Akkermansia muciniphila aroE, Shikimate dehydrogenase (NADP(+)) [B2UNR8]

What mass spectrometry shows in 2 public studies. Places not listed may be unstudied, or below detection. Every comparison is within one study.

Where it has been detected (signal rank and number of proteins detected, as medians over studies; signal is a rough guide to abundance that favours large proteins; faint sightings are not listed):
- cultured cells; rank 950 of 1500 (1 study)

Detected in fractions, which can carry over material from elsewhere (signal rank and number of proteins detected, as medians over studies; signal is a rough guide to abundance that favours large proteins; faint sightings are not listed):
- cultured cells, extracellular vesicles; rank 310 of 1200 (1 study)

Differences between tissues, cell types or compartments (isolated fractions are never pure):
- secreted fractions of Akkermansia muciniphila culture medium; extracellular vesicles vs EV-free supernatant: 4.8-fold higher (n=3)